Proteome of extracellular vesicles from Brassica oleracea apoplastic washing fluid [1-222 of 890]

Extracellular vesicles were purified from the apoplastic washing fluid of Brassica oleracea, the fluid that bathes plant cell walls outside the plasma membrane. The vesicles were lysed in SDS buffers and analysed by label-free data-independent mass spectrometry. Values are each protein's percentage share of the total signal.

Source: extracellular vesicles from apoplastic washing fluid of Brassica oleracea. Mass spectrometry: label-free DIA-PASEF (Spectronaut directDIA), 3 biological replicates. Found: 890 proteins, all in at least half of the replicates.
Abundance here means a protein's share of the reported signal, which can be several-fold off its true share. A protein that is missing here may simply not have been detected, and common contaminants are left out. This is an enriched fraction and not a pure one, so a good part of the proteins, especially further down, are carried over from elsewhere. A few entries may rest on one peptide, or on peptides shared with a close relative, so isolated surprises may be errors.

1. A0A0D3CQU2 – Myrosinase-associated protein [9.9%]
2. A0A0D3AJ86 – UDP-arabinopyranose mutase [4.4%]
3. A0A0D3BY39 – Peptidase A1 domain-containing protein [2.9%]
4. A0A0D3BN26 – Uncharacterized protein [2.8%]
5. A0A0D3BN03 – Uncharacterized protein [2%]
6. A0A0D3C1P0 – Cytosol aminopeptidase domain-containing protein [1.5%]
7. A0A0D3CKC1 – Uncharacterized protein [1.4%]
8. A0A0D3AIR8 – Alpha-L-arabinofuranosidase B arabinose-binding domain-containing protein [1.3%]
9. A0A0D3BNB0 – Nucleoside diphosphate kinase [1.3%]
10. A0A0D3AFP0 – Glyceraldehyde-3-phosphate dehydrogenase [1.1%]
11. A0A0D3BDJ7 – Proteasome subunit alpha type [1.1%]
12. A0A0D3AXH4 – MATH domain-containing protein [1%]
13. A0A0D3DVQ0 – Cytosol aminopeptidase domain-containing protein [0.99%]
14. A0A0D3C289 – Proteasome subunit alpha type [0.89%]
15. A0A0D3B0N4 – Malic enzyme [0.85%]
16. A0A0D3BYD7 – Fructose-bisphosphate aldolase [0.83%]
17. A0A0D3E193 – MATH domain-containing protein [0.79%]
18. A0A0D2ZV84 – Proteasome subunit alpha type [0.72%]
19. A0A0D3BRG9 – phosphopyruvate hydratase [0.71%]
20. A0A0D3BMU9 – Malate dehydrogenase [0.65%]
21. A0A0D3AZA1 – Ferritin [0.64%]
22. A0A0D3D0B2 – Uncharacterized protein [0.64%]
23. A0A0D3CQU9 – Epithiospecifier protein [0.62%]
24. A0A0D3AW76 – proteasome endopeptidase complex [0.61%]
25. A0A0D3E2V2 – methylmalonate-semialdehyde dehydrogenase (CoA acylating) [0.6%]
26. A0A0D3ARN4 – Proteasome subunit alpha type [0.6%]
27. A0A0D3CV17 – Proteasome subunit beta [0.58%]
28. A0A0D3BL75 – Aquaporin [0.57%]
29. A0A0D3CQ47 – Jacalin-type lectin domain-containing protein [0.56%]
30. A0A0D3BY35 – beta-galactosidase [0.56%]
31. A0A0D3A843 – Proteasome subunit beta [0.53%]
32. A0A0D3A9W3 – Proteasome subunit beta [0.51%]
33. A0A0D3AIM5 – Malic enzyme [0.5%]
34. A0A0D3B1Q4 – 5-methyltetrahydropteroyltriglutamate--homocysteine S-methyltransferase [0.5%]
35. A0A0D3D4E9 – Aconitate hydratase [0.5%]
36. A0A0D3EEJ0 – Glutamate dehydrogenase [0.5%]
37. A0A0D3DCR5 – Malic enzyme [0.49%]
38. A0A0D3C7I8 – Malate dehydrogenase [0.49%]
39. A0A0D3CGB8 – Annexin [0.48%]
40. A0A0D3DSG6 – Proteasome subunit alpha type [0.47%]
41. A0A0D3A9D2 – Peroxidase [0.47%]
42. A0A0D3B114 – Alpha-mannosidase [0.47%]
43. A0A0D3AWL1 – Alpha-1,4 glucan phosphorylase [0.45%]
44. A0A0D3C9H2 – proteasome endopeptidase complex [0.39%]
45. A0A0D3B9D8 – UDP-arabinopyranose mutase [0.38%]
46. A0A0D3B1C1 – UDP-arabinopyranose mutase [0.38%]
47. A0A0D3ANS1 – Uncharacterized protein [0.37%]
48. A0A0D3A2X0 – Proteasome subunit beta [0.36%]
49. A0A0D2ZWI6 – Beta-amylase [0.35%]
50. A0A0D3D1P1 – Bulb-type lectin domain-containing protein [0.35%]
51. A0A0D3EDR5 – Germin-like protein [0.33%]
52. A0A0D3DP74 – Lactoylglutathione lyase [0.32%]
53. A0A0D3AV28 – Fructose-bisphosphate aldolase [0.32%]
54. A0A0D3CJS6 – Phospholipase D [0.31%]
55. A0A0D3EFG5 – Formate dehydrogenase, mitochondrial [0.29%]
56. A0A0D3D7T0 – Catalase [0.29%]
57. A0A0D3BUT4 – Proteasome subunit alpha type [0.29%]
58. A0A0D3D1E1 – Protein disulfide-isomerase [0.29%]
59. A0A0D3DB29 – Alpha-mannosidase [0.29%]
60. A0A0D3EH53 – Glutamate dehydrogenase [0.28%]
61. A0A0D3DR09 – phosphoglucomutase (alpha-D-glucose-1,6-bisphosphate-dependent) [0.28%]
62. A0A0D3BKH0 – Pectin acetylesterase [0.28%]
63. A0A0D3CN32 – UTP--glucose-1-phosphate uridylyltransferase [0.27%]
64. A0A0D3CS87 – Proteasome subunit alpha type [0.27%]
65. A0A0D3BYU9 – Adenosylhomocysteinase [0.27%]
66. A0A0D3CPS1 – formate--tetrahydrofolate ligase [0.27%]
67. A0A0D3E4T7 – Uncharacterized protein [0.27%]
68. A0A0D3BFR4 – Aldehyde dehydrogenase domain-containing protein [0.26%]
69. A0A0D3AJG2 – CN hydrolase domain-containing protein [0.26%]
70. A0A0D3A839 – Cysteine synthase [0.26%]
71. A0A0D3B727 – Ubiquitin-like domain-containing protein [0.25%]
72. A0A0D2ZQS5 – Water-soluble chlorophyll protein [0.25%]
73. A0A0D3DSM2 – monodehydroascorbate reductase (NADH) [0.25%]
74. A0A0D3BE26 – Uncharacterized protein [0.25%]
75. A0A0D3ADA8 – Phospholipase D [0.24%]
76. A0A0D3AFY9 – 4-hydroxy-4-methyl-2-oxoglutarate aldolase [0.24%]
77. A0A0D3D4D5 – Proteasome subunit alpha type [0.24%]
78. A0A0D3B5Q7 – Histone H2A [0.24%]
79. A0A0D3AEL6 – non-reducing end alpha-L-arabinofuranosidase [0.23%]
80. A0A0D3DLY1 – Beta-amylase [0.23%]
81. A0A0D3AI86 – ATP synthase subunit beta [0.23%]
82. A0A0D3A5M6 – Aminotransferase class I/classII domain-containing protein [0.22%]
83. A0A0D3B7R9 – UDP-arabinopyranose mutase [0.22%]
84. A0A0D3C143 – PLAT domain-containing protein [0.22%]
85. A0A0D3AUA0 – Pectin acetylesterase [0.21%]
86. A0A0D3A0U9 – Fructose-bisphosphate aldolase [0.21%]
87. A0A0D3AJM6 – 5-methyltetrahydropteroyltriglutamate--homocysteine S-methyltransferase [0.21%]
88. A0A0D2ZTX3 – 14-3-3 domain-containing protein [0.21%]
89. A0A0D3D4C8 – Enoyl-[acyl-carrier-protein] reductase (NADH) [0.2%]
90. A0A0D3E2U8 – Malic enzyme [0.2%]
91. A0A0D3BN13 – aldehyde dehydrogenase (NAD(+)) [0.19%]
92. A0A0D3DGE8 – Phytocyanin domain-containing protein [0.19%]
93. A0A0D3C8C7 – 11S globulin [0.19%]
94. A0A0D2ZS68 – Aspartate aminotransferase [0.19%]
95. A0A0D3B589 – phosphopyruvate hydratase [0.19%]
96. A0A0D3E624 – Glucose-6-phosphate isomerase [0.19%]
97. A0A0D3D022 – CRAL-TRIO domain-containing protein [0.18%]
98. A0A0D3BY37 – beta-galactosidase [0.18%]
99. A0A0D3C398 – CN hydrolase domain-containing protein [0.18%]
100. A0A0D3CID1 – Fibronectin type III-like domain-containing protein [0.18%]
101. A0A0D3DRI6 – 4-coumarate--CoA ligase [0.17%]
102. A0A0D3DHY5 – Serine carboxypeptidase S28 family protein [0.17%]
103. A0A0D3CVS9 – Phosphoglycerate kinase [0.17%]
104. A0A0D3A5E9 – Thaumatin-like protein [0.17%]
105. A0A0D3D580 – Glutathione reductase [0.17%]
106. A0A0D3CLS9 – Importin N-terminal domain-containing protein [0.16%]
107. A0A0D2ZR27 – Histone H2A [0.16%]
108. A0A0D3A311 – Carboxypeptidase [0.16%]
109. A0A0D3A3E9 – Thioredoxin domain-containing protein [0.16%]
110. A0A0D3ANA7 – Isocitrate dehydrogenase [0.16%]
111. A0A0D3DDY5 – Proteasome subunit alpha type [0.16%]
112. A0A0D3E2H6 – Subtilisin-like protease [0.16%]
113. A0A0D3CNA0 – UDP-arabinopyranose mutase [0.16%]
114. A0A0D3B954 – Malic enzyme [0.15%]
115. A0A0D3A6Q5 – glycerophosphodiester phosphodiesterase [0.15%]
116. A0A0D3E964 – glycerophosphodiester phosphodiesterase [0.14%]
117. A0A0D3CB62 – L-threonate dehydrogenase [0.14%]
118. A0A0D3CY53 – glycerophosphodiester phosphodiesterase [0.14%]
119. A0A0D3AF55 – DOMON domain-containing protein [0.13%]
120. A0A0D3CLB6 – Superoxide dismutase [0.13%]
121. A0A0D3BPG1 – ribose-phosphate diphosphokinase [0.13%]
122. A0A0D3EG09 – RRM domain-containing protein [0.13%]
123. A0A0D3EC68 – Xylose isomerase [0.13%]
124. A0A0D3D1P0 – Bulb-type lectin domain-containing protein [0.13%]
125. A0A0D3BXQ9 – Triosephosphate isomerase, cytosolic [0.13%]
126. A0A0D3BMV8 – phosphoenolpyruvate carboxylase [0.13%]
127. A0A0D3D7M0 – Protein disulfide-isomerase [0.13%]
128. A0A0D3B7R1 – Aspartyl aminopeptidase [0.13%]
129. A0A0D3BJY4 – Xaa-Pro aminopeptidase P [0.13%]
130. A0A0D3DQU3 – Protein disulfide-isomerase [0.13%]
131. A0A0D3CJC9 – Dihydrolipoyl dehydrogenase [0.13%]
132. A0A0D3CH47 – Proteasome subunit beta [0.13%]
133. A0A0D3CV63 – AB hydrolase-1 domain-containing protein [0.12%]
134. A0A0D3B6Y1 – Aquaporin [0.12%]
135. A0A0D3DTJ6 – Ferritin [0.12%]
136. A0A0D3A2B9 – Aminopeptidase [0.12%]
137. A0A0D3BH37 – Glutamate decarboxylase [0.12%]
138. A0A0D3E209 – Nucleoside diphosphate kinase [0.12%]
139. A0A0D3E1N6 – Non-specific serine/threonine protein kinase [0.12%]
140. A0A0D3EB71 – pyruvate decarboxylase [0.12%]
141. A0A0D3BDH4 – aconitate hydratase [0.12%]
142. A0A0D3C8L3 – Superoxide dismutase [0.11%]
143. A0A0D3BL44 – Aminotransferase class I/classII domain-containing protein [0.11%]
144. A0A0D3BQ40 – FAS1 domain-containing protein [0.11%]
145. A0A0D3CKA4 – Pectinesterase [0.11%]
146. A0A0D3EF13 – UDP-arabinopyranose mutase [0.11%]
147. A0A0D3B7B3 – RuBisCO large subunit-binding protein subunit alpha, chloroplastic [0.11%]
148. A0A0D3CZW5 – Peroxidase [0.11%]
149. A0A0D3ANP5 – Urease [0.11%]
150. A0A0D3CS06 – Leucine-rich repeat-containing N-terminal plant-type domain-containing protein [0.11%]
151. A0A0D3CSF1 – RuBisCO large subunit-binding protein subunit beta, chloroplastic [0.11%]
152. A0A0D3A0Z6 – alanine--glyoxylate transaminase [0.11%]
153. A0A0D3DD94 – 40S ribosomal protein S11 N-terminal domain-containing protein [0.11%]
154. A0A0D3AZL4 – monodehydroascorbate reductase (NADH) [0.11%]
155. A0A0D3EBG9 – FAS1 domain-containing protein [0.1%]
156. A0A0D3E746 – Nucleoside diphosphate kinase [0.1%]
157. A0A0D3CVZ7 – Glutathione S-transferase [0.1%]
158. A0A0D3B5L9 – Peroxidase [0.1%]
159. A0A0D3AIH2 – Peptidase A1 domain-containing protein [0.1%]
160. A0A0D3BDD6 – FAS1 domain-containing protein [0.098%]
161. CYN – Cyanate hydratase [0.098%]
162. A0A0D3D1U5 – Succinate-semialdehyde dehydrogenase, mitochondrial [0.097%]
163. A0A0D3B6Q1 – Citrate synthase [0.097%]
164. A0A0D3A1P0 – Aconitate hydratase [0.097%]
165. A0A0D3CQL2 – Legume lectin domain-containing protein [0.097%]
166. A0A0D3DTV7 – glucan endo-1,3-beta-D-glucosidase [0.096%]
167. A0A0D3EDP0 – Sucrose synthase [0.096%]
168. A0A0D3B1L8 – UTP--glucose-1-phosphate uridylyltransferase [0.093%]
169. A0A0D3E680 – Malate dehydrogenase [0.092%]
170. A0A0D3E3H5 – glucan endo-1,3-beta-D-glucosidase [0.091%]
171. A0A0D3C2E8 – Uncharacterized protein [0.091%]
172. A0A0D3E296 – 4-alpha-glucanotransferase [0.09%]
173. A0A0D3DRJ8 – Peroxidase [0.089%]
174. A0A0D3AI72 – Alpha-galactosidase [0.089%]
175. PFK – ATP-dependent 6-phosphofructokinase [0.089%]
176. A0A0D3B0G3 – 3-hydroxyacyl-[acyl-carrier-protein] dehydratase [0.088%]
177. A0A0D3BNL2 – Peptidase S9 prolyl oligopeptidase catalytic domain-containing protein [0.088%]
178. A0A0D3BWC2 – Peptidyl-prolyl cis-trans isomerase [0.088%]
179. A0A0D3A9V8 – Calreticulin [0.087%]
180. A0A0D2ZY38 – JmjN domain-containing protein [0.087%]
181. A0A0D3DZN2 – Malic enzyme [0.087%]
182. A0A0D3B694 – S-formylglutathione hydrolase [0.086%]
183. A0A0D3C2P6 – Histone H4 [0.086%]
184. A0A0D3A1W3 – Peptidyl-prolyl cis-trans isomerase [0.085%]
185. A0A0D3BAM0 – non-reducing end alpha-L-arabinofuranosidase [0.084%]
186. A0A0D3CTI0 – Fructose-bisphosphate aldolase [0.083%]
187. A0A0D3DUP5 – transketolase [0.083%]
188. A0A0D3BJ97 – Peptidyl-prolyl cis-trans isomerase [0.082%]
189. A0A0D3D4Q4 – Glucose-1-phosphate adenylyltransferase [0.082%]
190. A0A0D3CSK7 – Proteasome endopeptidase complex [0.081%]
191. A0A0D3BXT3 – Beta-hexosaminidase [0.081%]
192. A0A0D3AKU9 – Histone H2B [0.08%]
193. A0A0D3A8U0 – Actin [0.08%]
194. A0A0D3EFS9 – Uncharacterized protein [0.079%]
195. A0A0D3A3H9 – Profilin [0.078%]
196. A0A0D3CUB0 – glucan endo-1,3-beta-D-glucosidase [0.078%]
197. A0A0D3AXH2 – Tr-type G domain-containing protein [0.078%]
198. A0A0D3AQY6 – Uncharacterized protein [0.077%]
199. A0A0D3E658 – Thioredoxin domain-containing protein [0.077%]
200. A0A0D3CC68 – DNA-(apurinic or apyrimidinic site) lyase [0.077%]
201. A0A0D3C1Q3 – NADP-dependent glyceraldehyde-3-phosphate dehydrogenase [0.076%]
202. A0A0D3ED69 – Protein disulfide-isomerase [0.075%]
203. A0A0D3C665 – 6,7-dimethyl-8-ribityllumazine synthase [0.075%]
204. A0A0D3D1B4 – Alcohol dehydrogenase [0.074%]
205. A0A0D3CI19 – RING-type domain-containing protein [0.074%]
206. A0A0D3BD02 – Glutathione reductase [0.073%]
207. A0A0D3BDK4 – Carboxypeptidase [0.073%]
208. A0A0D3DK24 – Proteasome alpha-type subunits domain-containing protein [0.072%]
209. A0A0D3AIE0 – 3-hydroxyacyl-[acyl-carrier-protein] dehydratase [0.071%]
210. A0A0D3DM92 – Cysteine proteinase inhibitor [0.071%]
211. A0A0D3CCZ4 – Glutathione S-transferase [0.071%]
212. A0A0D3CP20 – Dihydrolipoyl dehydrogenase [0.071%]
213. A0A0D3AE77 – Uncharacterized protein [0.069%]
214. A0A0D3CN92 – 6-phosphogluconate dehydrogenase, decarboxylating [0.069%]
215. A0A0D3E636 – Proteasome subunit alpha type [0.069%]
216. A0A0D3CSU3 – 5-oxoprolinase [0.069%]
217. A0A0D3CN05 – Non-specific phospholipase C3 [0.069%]
218. A0A0D3DQE3 – glutathione dehydrogenase (ascorbate) [0.068%]
219. A0A0D2ZRY9 – Delta(3)-Delta(2)-enoyl-CoA isomerase [0.067%]
220. A0A0D3BEP9 – oligopeptidase A [0.067%]
221. A0A0D3A9C4 – FAS1 domain-containing protein [0.067%]
222. A0A0D3CQN2 – Malate dehydrogenase [0.067%]

Many proteasome alpha and beta subunits rank high, together with glycolytic and TCA-cycle enzymes such as glyceraldehyde-3-phosphate dehydrogenase, aldolase, enolase, malate dehydrogenase and malic enzymes. Brassicales-specific glucosinolate defence proteins also stand out, including a myrosinase-associated protein at the head of the list and an epithiospecifier protein, as do several UDP-arabinopyranose mutases involved in cell-wall arabinose supply. Rubisco large and small subunits are probably carried over from chloroplasts of cells damaged during infiltration, so they may not be genuine vesicle cargo. Abundant cytosolic and metabolic enzymes outrank the membrane protein aquaporin, so the preparation likely contains non-vesicular proteins as well as vesicle cargo.